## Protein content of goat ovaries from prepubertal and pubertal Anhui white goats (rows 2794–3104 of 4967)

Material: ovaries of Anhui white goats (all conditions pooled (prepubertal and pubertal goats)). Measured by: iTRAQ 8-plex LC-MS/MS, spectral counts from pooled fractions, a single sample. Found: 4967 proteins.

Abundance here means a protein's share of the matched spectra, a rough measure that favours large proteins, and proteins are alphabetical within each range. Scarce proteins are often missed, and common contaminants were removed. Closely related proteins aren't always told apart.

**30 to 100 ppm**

| gene | protein |
| --- | --- |
| A0A452DL63 | Collagen IV NC1 domain-containing protein |
| A0A8C2NAB6 | DMAP1-binding domain-containing protein |
| A0A8C2NF37 | Large subunit GTPase 1 homolog |
| A0A8C2P5R0 | Rab-GAP TBC domain-containing protein |
| A0A8C2PHI4 | Protein phosphatase 1 regulatory subunit 14 |
| A0A8C2PKJ2 | Protein kinase domain-containing protein |
| A0A8C2QT95 | Protein kinase domain-containing protein |
| A0A8C2R328 | Factor VII-activating protease |
| A0A8C2R597 | Serpin domain-containing protein |
| A0A8C2RH80 | inorganic diphosphatase |
| A0A8C2RIX5 | Microtubule associated protein 1 light chain 3 beta |
| A0A8C2RNJ6 | Vitamin K-dependent protein C |
| A0A8C2RTS2 | Phosphodiesterase |
| A0A8C2RXH9 | Dihydropyrimidinase-related protein 5 |
| A0A8C2SH24 | Vacuolar-sorting protein SNF8 |
| A0A8C2SHH5 | Thiopurine S-methyltransferase |
| A0A8C2SJY4 | Mothers against decapentaplegic homolog |
| A0A8C2XU21 | Ena/VASP-like protein |
| A0A8C2XWQ5 | Mitochondrial cytochrome c oxidase subunit VIc/VIIs domain-containing protein |
| AAAS | Aladin |
| AAMDC | Mth938 domain-containing protein |
| AAMP | Angio-associated migratory cell protein |
| ABCB7 | Iron-sulfur clusters transporter ABCB7, mitochondrial |
| ACOT7 | palmitoyl-CoA hydrolase |
| ADGRE5 | Adhesion G protein-coupled receptor E5 |
| AKT1 | RAC-alpha serine/threonine-protein kinase |
| AKT3 | non-specific serine/threonine protein kinase |
| ALOX15 | Polyunsaturated fatty acid lipoxygenase ALOX15 |
| ANO10 | Anoctamin |
| ANPEP | Aminopeptidase |
| APOOL | MICOS complex subunit |
| ARF6 | ADP-ribosylation factor 6 |
| ARGLU1 | Arginine and glutamate rich 1 |
| ARHGAP18 | Rho GTPase-activating protein 18 |
| ARID1A | AT-rich interaction domain 1A |
| ARID2 | AT-rich interactive domain-containing protein 2 |
| ARL1 | ADP-ribosylation factor-like protein 1 |
| ARVCF | ARVCF delta catenin family member |
| ASCC3 | Activating signal cointegrator 1 complex subunit 3 |
| ASH2L | Set1/Ash2 histone methyltransferase complex subunit ASH2 |
| ASMTL | Acetylserotonin O-methyltransferase like |
| ATAD1 | Outer mitochondrial transmembrane helix translocase |
| ATAT1 | Alpha-tubulin N-acetyltransferase 1 |
| ATP5MF | ATP synthase F(0) complex subunit f, mitochondrial |
| ATXN2 | Ataxin 2 |
| AXL | Tyrosine-protein kinase receptor UFO |
| BABAM1 | BRISC and BRCA1-A complex member 1 |
| BABAM2 | BRISC and BRCA1-A complex member 2 |
| BAG2 | BAG family molecular chaperone regulator 2 |
| bax | Apoptosis regulator BAX |
| BRD3 | Bromodomain-containing protein 2 |
| BTD | Biotinidase |
| C1R | Complement C1r subcomponent |
| C1S | Complement C1s subcomponent |
| CAMK1 | calcium/calmodulin-dependent protein kinase |
| CASTOR2 | Cytosolic arginine sensor for mTORC1 subunit 2 |
| CCDC47 | PAT complex subunit CCDC47 |
| CCDC8 | Coiled-coil domain containing 8 |
| CD34 | CD34 molecule |
| CD81 | Tetraspanin |
| CD9 | CD9 antigen |
| CD99 | CD99 molecule (Xg blood group) |
| CDH17 | Cadherin-17 |
| CDS2 | Phosphatidate cytidylyltransferase |
| CFP | Complement factor properdin |
| CHKB | Ethanolamine kinase |
| CNNM3 | Metal transporter |
| CNPY2 | Canopy FGF signaling regulator 2 |
| COG3 | Conserved oligomeric Golgi complex subunit 3 |
| COPZ1 | Coatomer subunit zeta |
| CPSF2 | Cleavage and polyadenylation specificity factor subunit 2 |
| CSTF1 | Cleavage stimulation factor subunit 1 |
| CTAGE5 | Melanoma inhibitory activity protein 2 |
| CTDP1 | RNA polymerase II subunit A C-terminal domain phosphatase |
| CTDSPL2 | CTD small phosphatase-like protein 2 |
| CTSW | Cathepsin W |
| CWF19L1 | CWF19-like protein 1 |
| CYGB | Cytoglobin |
| CYP19A1 | Aromatase |
| DAB2IP | DAB2 interacting protein |
| DAPK1 | Death-associated protein kinase 1 |
| DBH | Dopamine beta-hydroxylase |
| DCAF7 | DDB1- and CUL4-associated factor 7 |
| DCUN1D1 | DCN1-like protein |
| DDX41 | Probable ATP-dependent RNA helicase DDX41 |
| DENND4C | DENN domain containing 4C |
| DERA | Deoxyribose-phosphate aldolase |
| DHODH | Dihydroorotate dehydrogenase (quinone), mitochondrial |
| DHX16 | Pre-mRNA-splicing factor ATP-dependent RNA helicase DHX16 |
| DLG5 | Disks large homolog 5 |
| DNAAF10 | Dynein axonemal assembly factor 10 |
| DNAJC19 | Mitochondrial import inner membrane translocase subunit TIM14 |
| DNAJC9 | DnaJ homolog subfamily C member 9 |
| DOCK11 | Dedicator of cytokinesis 11 |
| DOCK5 | Dedicator of cytokinesis 5 |
| DUT | Deoxyuridine 5'-triphosphate nucleotidohydrolase |
| ECI1 | Enoyl-CoA delta isomerase 1, mitochondrial |
| ECM2 | Extracellular matrix protein 2 |
| EFR3A | Protein EFR3 homolog A |
| EHBP1 | EH domain binding protein 1 |
| EHMT1 | [histone H3]-lysine(9) N-methyltransferase |
| EIF2B5 | Translation initiation factor eIF2B subunit epsilon |
| ELP6 | Elongator complex protein 6 |
| ERCC6L | DNA excision repair protein ERCC-6-like |
| FABP3 | Fatty acid binding protein 3 |
| FAM8A1 | Family with sequence similarity 8 member A1 |
| FAM98A | Family with sequence similarity 98 member A |
| FAM98C | Family with sequence similarity 98 member C |
| FAT1 | FAT atypical cadherin 1 |
| FCSK | L-fucose kinase |
| FLAD1 | FAD synthase |
| FOCAD | Focadhesin |
| FREM2 | FRAS1-related extracellular matrix protein 2 |
| FSTL1 | Follistatin-related protein 1 |
| GALE | UDP-glucose 4-epimerase |
| GALNT7 | Polypeptide N-acetylgalactosaminyltransferase |
| GIGYF2 | GRB10 interacting GYF protein 2 |
| GNAO1 | Guanine nucleotide-binding protein G(o) subunit alpha |
| GNG11 | Guanine nucleotide-binding protein subunit gamma |
| GPHN | Gephyrin |
| GPLD1 | Phosphatidylinositol-glycan-specific phospholipase D |
| H-FABP | Fatty acid binding protein 3 |
| HDHD5 | Haloacid dehalogenase-like hydrolase domain-containing 5 |
| HINT2 | Histidine triad nucleotide binding protein 2 |
| HMGCS1 | Hydroxymethylglutaryl-CoA synthase |
| HNMT | Histamine N-methyltransferase |
| HS2ST1 | Heparan sulfate 2-O-sulfotransferase 1 |
| HSPA1L | Heat shock protein family A (Hsp70) member 1 like |
| HTRA2 | Serine protease HTRA2, mitochondrial |
| HTT | Huntingtin |
| IDI1 | isopentenyl-diphosphate Delta-isomerase |
| IFIT3 | Interferon induced protein with tetratricopeptide repeats 3 |
| IFT140 | Intraflagellar transport protein 140 homolog |
| IGFBP2 | Insulin-like growth factor-binding protein 2 |
| IGSF8 | Immunoglobulin superfamily member 8 |
| IK | IK cytokine |
| IKBKG | NF-kappa-B essential modulator |
| IL1RAP | Interleukin 1 receptor accessory protein |
| IMPDH1 | Inosine-5'-monophosphate dehydrogenase |
| INHBB | Inhibin beta B chain |
| INPP5A | inositol-polyphosphate 5-phosphatase |
| INTS13 | Integrator complex subunit 13 |
| INTS4 | Integrator complex subunit 4 |
| IQSEC1 | IQ motif and Sec7 domain ArfGEF 1 |
| KDM3B | Lysine-specific demethylase |
| KIF1C | Kinesin family member 1C |
| KLHL22 | Kelch-like protein 22 |
| LARP7 | La-related protein 7 |
| LAS1L | LAS1 like ribosome biosis factor |
| LEO1 | RNA polymerase-associated protein LEO1 |
| LHPP | Phospholysine phosphohistidine inorganic pyrophosphate phosphatase |
| LIG1 | DNA ligase |
| LOC102170866 | AIG1-type G domain-containing protein |
| LOC102181554 | GB1/RHD3-type G domain-containing protein |
| LOC108635143 | Serpin B6 |
| LOX | Lysyl oxidase homolog |
| LPCAT1 | Lysophosphatidylcholine acyltransferase 1 |
| LPCAT3 | Lysophospholipid acyltransferase 5 |
| LRRC57 | Leucine-rich repeat-containing protein 57 |
| LRRFIP2 | Leucine-rich repeat flightless-interacting protein 2 |
| LRSAM1 | Leucine rich repeat and sterile alpha motif containing 1 |
| LSM14A | LSM14A mRNA processing body assembly factor |
| MAMDC2 | MAM domain containing 2 |
| MAP2 | Microtubule-associated protein |
| MBNL1 | Muscleblind like splicing regulator 1 |
| MECR | Enoyl-[acyl-carrier-protein] reductase, mitochondrial |
| MED17 | Mediator of RNA polymerase II transcription subunit 17 |
| MED23 | Mediator of RNA polymerase II transcription subunit 23 |
| METAP2 | Methionine aminopeptidase 2 |
| MFSD10 | Major facilitator superfamily domain-containing protein 10 |
| MICALL2 | MICAL like 2 |
| MINDY1 | Ubiquitin carboxyl-terminal hydrolase |
| MRPL19 | Large ribosomal subunit protein bL19m |
| MRPL4 | Large ribosomal subunit protein uL4m |
| MTCH2 | Mitochondrial carrier homolog 2 |
| MTHFD1L | Monofunctional C1-tetrahydrofolate synthase, mitochondrial |
| MTMR6 | Myotubularin related protein 6 |
| MUSTN1 | Musculoskeletal embryonic nuclear protein 1 |
| MVK | Mevalonate kinase |
| MYO1E | Myosin IE |
| NDUFA2 | NADH dehydrogenase [ubiquinone] 1 alpha subcomplex subunit 2 |
| NDUFB9 | NADH dehydrogenase [ubiquinone] 1 beta subcomplex subunit 9 |
| NDUFC2 | NADH dehydrogenase [ubiquinone] 1 subunit C2 |
| NDUFS7 | NADH dehydrogenase [ubiquinone] iron-sulfur protein 7, mitochondrial |
| NECTIN2 | Nectin cell adhesion molecule 2 |
| NELFE | Negative elongation factor E |
| NFS1 | Cysteine desulfurase |
| NIF3L1 | NIF3-like protein 1 |
| NIPBL | Nipped-B protein |
| NIT1 | Deaminated glutathione amidase |
| NPC2 | NPC intracellular cholesterol transporter 2 |
| NPEPL1 | Probable aminopeptidase NPEPL1 |
| NPR2 | Guanylate cyclase |
| NT5DC2 | 5'-nucleotidase domain containing 2 |
| NUDT3 | diphosphoinositol-polyphosphate diphosphatase |
| NUP160 | Nucleoporin 160 |
| OSBPL9 | Oxysterol-binding protein |
| OTULINL | OTU deubiquitinase with linear linkage specificity like |
| PAIP1 | Polyadenylate-binding protein-interacting protein 1 |
| PAWR | Pro-apoptotic WT1 regulator |
| PBDC1 | Polysaccharide biosynthesis domain containing 1 |
| PDCL3 | Phosducin-like protein 3 |
| PFDN1 | Prefoldin subunit 1 |
| PGGHG | Protein-glucosylgalactosylhydroxylysine glucosidase |
| PGM2L1 | Phosphoglucomutase 2 like 1 |
| PHIP | Pleckstrin homology domain interacting protein |
| PIK3C3 | Phosphatidylinositol 3-kinase catalytic subunit type 3 |
| PIK3R4 | non-specific serine/threonine protein kinase |
| PITPNA | Phosphatidylinositol transfer protein alpha isoform |
| PKP4 | Plakophilin 4 |
| PLEKHA2 | Pleckstrin homology domain containing A2 |
| PLPP3 | Phospholipid phosphatase 3 |
| PLSCR3 | Phospholipid scramblase |
| PNKP | Bifunctional polynucleotide phosphatase/kinase |
| PODN | Podocan |
| POLR1B | DNA-directed RNA polymerase subunit beta |
| POLR2J | RNA polymerase II subunit J |
| PPIE | Peptidyl-prolyl cis-trans isomerase E |
| PPP1R8 | Nuclear inhibitor of protein phosphatase 1 |
| PPP3R1 | Protein phosphatase 3 regulatory subunit B, alpha |
| PRKCD | Protein kinase C delta type |
| PRPF39 | Pre-mRNA-processing factor 39 |
| PSMG2 | Proteasome assembly chaperone 2 |
| PSMG3 | Proteasome assembly chaperone 3 |
| PTPMT1 | Phosphatidylglycerophosphatase and protein-tyrosine phosphatase 1 |
| PTPN6 | Tyrosine-protein phosphatase non-receptor type |
| PTPRG | Receptor-type tyrosine-protein phosphatase gamma |
| PUM1 | Pumilio homolog 1 |
| PUS7 | Pseudouridylate synthase 7 homolog |
| QPCTL | Glutaminyl-peptide cyclotransferase-like protein |
| QTRT1 | Queuine tRNA-ribosyltransferase catalytic subunit 1 |
| RAB4B | Ras-related protein Rab-4 |
| RABGGTA | Geranylgeranyl transferase type-2 subunit alpha |
| RABL3 | Rab-like protein 3 |
| RB1CC1 | RB1-inducible coiled-coil protein 1 |
| RBBP5 | Retinoblastoma-binding protein 5 |
| RBM8A | RNA-binding protein 8A |
| RCOR3 | REST corepressor 3 |
| RFC2 | Replication factor C subunit 2 |
| RFC3 | Replication factor C subunit 3 |
| RFC5 | Activator 1 subunit 5 |
| RIF1 | Replication timing regulatory factor 1 |
| RILPL1 | RILP-like protein 1 |
| RIPK1 | Receptor-interacting serine/threonine-protein kinase 1 |
| RNASEL | Ribonuclease L |
| RNF214 | Ring finger protein 214 |
| ROR1 | Receptor tyrosine kinase like orphan receptor 1 |
| RPL26 | Ribosomal protein L26 |
| RPL27A | Large ribosomal subunit protein uL15 |
| RPL36A | Ribosomal protein L36a |
| RPRD1A | Regulation of nuclear pre-mRNA domain-containing protein |
| RPS15 | 40S ribosomal protein S15 |
| RPS6KA5 | Ribosomal protein S6 kinase |
| S100A11 | S100 calcium binding protein A11 |
| S100A4 | Protein S100 |
| SAMD4B | Sterile alpha motif domain containing 4B |
| SAP18 | Histone deacetylase complex subunit SAP18 |
| SARAF | Store-operated calcium entry-associated regulatory factor |
| SBF2 | SET binding factor 2 |
| SCRN2 | Secernin-2 |
| SFXN3 | Sidoreflexin |
| SGSH | N-sulfoglucosamine sulfohydrolase |
| SHARPIN | Sharpin |
| SLTM | SAFB-like transcription modulator |
| SMARCB1 | SWI/SNF-related matrix-associated actin-dependent regulator of chromatin subfamily B member 1 |
| SMARCC1 | SWI/SNF related BAF chromatin remodeling complex subunit C1 |
| SMARCD2 | SWI/SNF related BAF chromatin remodeling complex subunit D2 |
| SMARCE1 | SWI/SNF-related matrix-associated actin-dependent regulator of chromatin subfamily E member 1 |
| SMG1 | Serine/threonine-protein kinase SMG1 |
| SNX27 | Sorting nexin-27 |
| SNX4 | Sorting nexin-4 |
| SPECC1L | Cytospin-A |
| SPRYD4 | SPRY domain-containing protein 4 |
| STK10 | non-specific serine/threonine protein kinase |
| STRIP1 | Striatin-interacting protein 1 |
| SUMO3 | Small ubiquitin-related modifier |
| SZRD1 | SUZ RNA binding domain containing 1 |
| TARDBP | TAR DNA-binding protein 43 |
| TCIRG1 | V-type proton ATPase subunit a |
| TEX10 | Testis-expressed protein 10 |
| THBS2 | Thrombospondin-2 |
| THY1 | Thy-1 membrane glycoprotein |
| TLE1 | TLE family member 1, transcriptional corepressor |
| TLR3 | Toll-like receptor 3 |
| TM9SF3 | Transmembrane 9 superfamily member |
| TMEM214 | Transmembrane protein 214 |
| TMX1 | Thioredoxin-related transmembrane protein 1 |
| TOMM22 | Mitochondrial import receptor subunit TOM22 homolog |
| TOP3B | DNA topoisomerase |
| TRADD | Tumor necrosis factor receptor type 1-associated DEATH domain protein |
| TRIM4 | Tripartite motif containing 4 |
| UBE2D3 | Ubiquitin conjugating enzyme E2 D3 |
| UBE3C | Ubiquitin-protein ligase E3C |
| UBL4A | Ubiquitin-like protein 4A |
| UBR5 | E3 ubiquitin-protein ligase UBR5 |
| UCKL1 | Uridine-cytidine kinase |
| UFM1 | Ubiquitin-fold modifier 1 |
| UQCRFS1 | Cytochrome b-c1 complex subunit Rieske, mitochondrial |
| USP11 | ubiquitinyl hydrolase 1 |
| UTP15 | U3 small nucleolar RNA-associated protein 15 homolog |
| VAMP3 | Vesicle associated membrane protein 3 |
| VAT1L | Vesicle amine transport 1 like |
| VCPIP1 | Deubiquitinating protein VCPIP1 |
| VPS51 | Vacuolar protein sorting-associated protein 51 homolog |
| VPS8 | Vacuolar protein sorting-associated protein 8 homolog |
| WASL | Actin nucleation-promoting factor WASL |
| WDR13 | WD repeat-containing protein 13 |
| WDR36 | WD repeat domain 36 |
| YBX1 | Y-box binding protein 1 |
| ZBTB20 | Zinc finger and BTB domain-containing protein 20 |
| ZMPSTE24 | CAAX prenyl protease |